## Mus musculus SPARC (Sparc) (entries 1 to 184 of 369)

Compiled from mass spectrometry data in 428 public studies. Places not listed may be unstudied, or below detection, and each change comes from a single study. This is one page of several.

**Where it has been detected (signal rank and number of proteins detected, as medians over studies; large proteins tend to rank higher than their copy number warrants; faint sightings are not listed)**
* cerebrospinal fluid; #88 of 900 (8 studies, middle half 78 to 98)
* lung fibroblasts; #270 of 7100 (1 study)
* pericytes; #240 of 5000 (1 study)
* lymph node fibroblastic reticular cells; #190 of 2800 (1 study)
* amniotic fluid; #100 of 530 (1 study)
* calvarial osteoblasts; #350 of 4800 (1 study)
* 3T3-L1 adipocytes; #310 of 3000 (1 study)
* skin fibroblasts; #430 of 5400 (1 study)
* gonadal white adipocytes; #570 of 7600 (1 study)
* C2C12 cells; #520 of 6100 (2 studies, 470 to 560)
* ascites; #260 of 1500 (2 studies, 180 to 340)
* Renca cells; #240 of 920 (1 study)
* sciatic nerve; #600 of 5500 (6 studies, 370 to 1500)
* NCU10K cells; #500 of 3600 (1 study)
* C2C12 myotubes; #510 of 3700 (4 studies, 380 to 1000)
* pulmonary artery smooth muscle cells; #430 of 2200 (1 study)
* epididymal white adipose tissue; #650 of 4800 (5 studies, 240 to 1200)
* podocytes; #710 of 5500 (2 studies, 130 to 1300)
* cortico-hippocampal neurons; #620 of 3800 (1 study)
* MPC3 cells; #520 of 2500 (1 study)
* primary myoblasts; #760 of 5000 (2 studies, 660 to 860)
* forepaw; #640 of 3500 (1 study)
* dorsal root ganglion; #960 of 7900 (3 studies, 940 to 1800)
* cochlea; #410 of 1300 (1 study)
* microglia; #900 of 6100 (8 studies, middle half 740 to 1400)
* aorta; #690 of 3600 (5 studies, 560 to 2000)
* GT1-7 cells; #710 of 3700 (1 study)
* TtT/GF cells; #530 of 2000 (1 study)
* C2C12 myoblasts; #500 of 1700 (1 study)
* embryonic fibroblasts; #840 of 4800 (26 studies, middle half 510 to 1600)
* gonadal white adipose tissue; #440 of 1000 (1 study)
* calvaria; #910 of 4600 (1 study)
* subcutaneous white adipose tissue; #1100 of 6100 (3 studies, 460 to 1300)
* neural stem cells; #870 of 4000 (3 studies, 740 to 3100)
* back skin dermis; #620 of 1900 (1 study)
* cerebral microvessels; #710 of 2300 (1 study)
* lung; #1100 of 5000 (21 studies, middle half 830 to 1400)
* cortical astrocytes; #940 of 3900 (2 studies, 540 to 1300)
* adipose tissue; #1200 of 6500 (1 study)
* ear dermis; #670 of 2000 (1 study)
* thoracic aorta; #1400 of 7900 (1 study)
* astrocytes; #1300 of 6800 (2 studies, 370 to 2200)
* peripheral nerve; #840 of 2900 (1 study)
* gonadal adipose tissue; #1300 of 6400 (1 study)
* midbrain; #1100 of 5100 (1 study)
* NIH-3T3 cells; #1100 of 4600 (8 studies, middle half 670 to 1700)
* glomeruli; #1600 of 9700 (1 study)
* fibroblasts; #1300 of 6400 (2 studies, 720 to 1900)
* hepatoma cells; #1500 of 8600 (1 study)
* skin; #860 of 2600 (4 studies, 730 to 980)
* tendon; #920 of 3000 (2 studies, 490 to 1300)
* urine; #610 of 1300 (2 studies, 180 to 1000)
* CLU177 cells; #1100 of 4100 (1 study)
* cultured microglia; #1400 of 7000 (1 study)
* bEnd.3 cells; #1300 of 5300 (2 studies, 600 to 1900)
* paw skin; #1400 of 6900 (2 studies, 1100 to 1800)
* aortic root; #860 of 2400 (1 study)
* hypothalamus; #1400 of 6000 (7 studies, 1200 to 2700)
* glomerulus; #1400 of 6100 (3 studies, 1400 to 1900)
* CGR8 cells; #1500 of 6000 (1 study)
* ML-1 cells; #1600 of 7000 (1 study)
* synovial fluid; #860 of 2000 (1 study)
* cerebellum; #1500 of 5700 (8 studies, middle half 990 to 2100)
* cortical GFP-negative cells; #1300 of 3900 (2 studies, 1100 to 1500)
* trachea; #720 of 1300 (1 study)
* lens; #1100 of 3100 (2 studies, 1100 to 1200)
* cancer-associated fibroblasts; #1500 of 5500 (1 study)
* brain endothelial cells; #1400 of 4900 (4 studies, 600 to 1700)
* ovary; #1700 of 6900 (2 studies, 1600 to 1900)
* MEF cells; #1500 of 5100 (1 study)
* Y1 cells; #1200 of 3400 (1 study)
* diaphragm; #1700 of 6100 (1 study)
* bronchoalveolar lavage fluid; #930 of 1900 (2 studies, 470 to 1400)
* Pfa1 cells; #1400 of 4100 (1 study)
* cardiac endothelial cells; #1000 of 2100 (1 study)
* tibialis anterior muscle; #1200 of 3000 (1 study)
* blood plasma; #880 of 1400 (3 studies, 640 to 900)
* spinal cord neural stem cells; #1700 of 5400 (1 study)
* testis; #1700 of 5500 (8 studies, middle half 1300 to 1900)
* tenocytes; #1900 of 6200 (1 study)
* skeletal muscle; #1500 of 3800 (6 studies, 530 to 2100)
* granulosa cells; #1400 of 3200 (1 study)
* subcutaneous adipose tissue; #1900 of 6200 (2 studies, 1600 to 2200)
* muscle stem cells; #1800 of 5900 (2 studies, 1600 to 2100)
* intestine; #2200 of 7800 (2 studies, 930 to 3500)
* visceral adipose tissue; #2000 of 6300 (2 studies, 1500 to 2500)
* superior mesenteric artery; #1200 of 2400 (1 study)
* neuroblastoma tumor; #2300 of 8200 (2 studies, 1600 to 3000)
* jejunum; #2100 of 6700 (2 studies, 1800 to 2400)
* cardiac outflow tract; #2000 of 6200 (1 study)
* back skin; #1500 of 3600 (1 study)
* B16 cells; #2000 of 5600 (1 study)
* CD8+ T cells; #2300 of 7700 (3 studies, 2000 to 2500)
* blastocyst; #1700 of 4200 (1 study)
* colon; #2200 of 6100 (6 studies, 1700 to 3900)
* left atrium; #2100 of 5500 (1 study)
* Neuro-2a cells; #2100 of 5500 (2 studies)
* Pfa1 embryonic fibroblasts; #1300 of 1900 (1 study)
* hippocampal neurons; #2500 of 7300 (2 studies, 1100 to 3800)
* lung adenocarcinoma cells; #2200 of 5500 (1 study)
* femur; #1800 of 3700 (2 studies, 10 to 3600)
* small cell lung cancer cells; #2200 of 5700 (1 study)
* splenic red pulp macrophages; #2400 of 6400 (1 study)
* Hoxb8-FL cells; #1500 of 2600 (1 study)
* heart; #2100 of 4700 (13 studies, middle half 1600 to 2500)
* thalamus; #2800 of 8800 (1 study)
* peritoneal macrophages; #2500 of 6800 (1 study)
* lung tumor; #2200 of 5000 (2 studies, 1500 to 2800)
* KP-1 cells; #1800 of 3600 (1 study)
* soleus muscle; #2100 of 4500 (4 studies, 800 to 3200)
* mIMCD3 cells; #2300 of 5400 (1 study)
* brown adipose tissue; #2300 of 5300 (7 studies, 1100 to 3600)
* renal proximal tubule cells; #1400 of 2000 (1 study)
* liver endothelial cells; #2000 of 4100 (1 study)
* Hepa 1-6 cells; #2500 of 6100 (2 studies, 1600 to 3400)
* ventral tegmental area; #1800 of 3200 (1 study)
* forearm bone; #2600 of 6400 (1 study)
* kidney; #2700 of 6900 (6 studies, 1800 to 7300)
* kidney glomerulus; #3100 of 8800 (1 study)
* stomach; #3000 of 7700 (3 studies, 1200 to 4600)
* spleen; #2800 of 6600 (7 studies, 2100 to 3900)
* alveolar type 2 cells; #2100 of 3700 (1 study)
* right atrium; #2500 of 5500 (1 study)
* pancreatic epithelial cells; #2600 of 5400 (1 study)
* circle of Willis; #2200 of 4000 (1 study)
* brain; #2700 of 6000 (25 studies, middle half 2100 to 3800)
* neural progenitor cells; #2300 of 4300 (2 studies, 760 to 3900)
* B16-F10 cells; #3100 of 7400 (1 study)
* mesangial cells; #2200 of 3500 (1 study)
* forebrain; #3200 of 7600 (1 study)
* glomerular endothelial cells; #2300 of 4000 (1 study)
* large intestine; #3200 of 7300 (1 study)
* spinal cord stem cell cultures; #2600 of 4900 (1 study)
* striatum; #3200 of 7200 (4 studies, 1300 to 4700)
* pelvis; #3000 of 6100 (1 study)
* mammary xenograft tumor (Homo sapiens with Mus musculus); #3500 of 8100 (1 study)
* retina; #3000 of 6100 (3 studies, 2800 to 3300)
* pancreatic islets; #3300 of 7000 (2 studies, 2800 to 3800)
* embryo; #3000 of 5700 (1 study)
* heart left ventricle; #2800 of 5000 (1 study)
* embryonic stem cells; #2900 of 5300 (17 studies, middle half 2200 to 3300)
* left ventricle; #2800 of 4900 (3 studies, 2200 to 3900)
* spinal cord; #2400 of 3500 (3 studies, 2000 to 2900)
* right ventricle; #2900 of 5000 (2 studies, 2800 to 2900)
* E0771 cells; #3100 of 6000 (1 study)
* neural retina; #3200 of 6200 (2 studies, 3100 to 3400)
* muscle; #2400 of 3500 (1 study)
* liver; #3300 of 6500 (13 studies, middle half 2900 to 4000)
* embryo head; #3600 of 7400 (1 study)
* small intestine; #3200 of 6000 (2 studies, 2800 to 3600)
* head; #3200 of 5800 (1 study)
* blood myeloid cells; #3300 of 6000 (1 study)
* lung neutrophils; #2600 of 3800 (1 study)
* round spermatids; #3200 of 5200 (1 study)
* somites; #3800 of 7500 (1 study)
* hippocampus; #3600 of 6700 (11 studies, middle half 2800 to 3900)
* gastrocnemius muscle; #3000 of 4700 (2 studies, 2500 to 3500)
* cerebral cortex; #3600 of 6800 (5 studies, 1700 to 4200)
* bone marrow; #3600 of 6200 (3 studies, 860 to 4200)
* colon (Mus musculus with Citrobacter rodentium); #3200 of 4700 (1 study)
* cortical neurons; #4200 of 7700 (2 studies, 2600 to 5700)
* retinal progenitor cells; #3300 of 4700 (1 study)
* cortex; #3900 of 6700 (1 study)
* posterior presomitic mesoderm; #4100 of 7400 (1 study)
* bone marrow inflammatory monocytes; #3900 of 6700 (1 study)
* neocortex; #3500 of 5100 (1 study)
* gastruloids; #3700 of 5500 (1 study)
* bone marrow-derived macrophages; #4500 of 7800 (3 studies, 2900 to 5600)
* liver sinusoidal endothelial cells; #4100 of 6500 (1 study)
* anterior presomitic mesoderm; #4500 of 7500 (1 study)
* colon epithelial cells; #4500 of 6800 (1 study)
* prefrontal cortex; #4300 of 6200 (1 study)
* pluripotent stem cells; #4800 of 7000 (1 study)
* spinal cord macrophages; #5800 of 8400 (1 study)

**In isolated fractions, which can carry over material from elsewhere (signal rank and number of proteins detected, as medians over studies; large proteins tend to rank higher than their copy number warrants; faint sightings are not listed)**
* Tm1 cells, culture medium; #1 of 940 (1 study)
* Melan-a cells, culture medium; #1 of 850 (1 study)
* brain endothelial cells, culture medium; #2 of 2000 (1 study)
* 9091 pancreatic cancer cells, culture medium; #5 of 2700 (1 study)
* fibroblasts, culture medium; #4 of 1900 (2 studies, 3 to 6)
* dermal fibroblasts, culture medium; #3 of 510 (3 studies, 2 to 23)
* astrocytes, culture medium; #12 of 3400 (1 study)
* pancreatic stellate cells, culture medium; #5 of 260 (1 study)
* pancreatic cancer cells, culture medium; #19 of 2800 (1 study)
* C2C12 myotubes, culture medium; #14 of 1200 (1 study)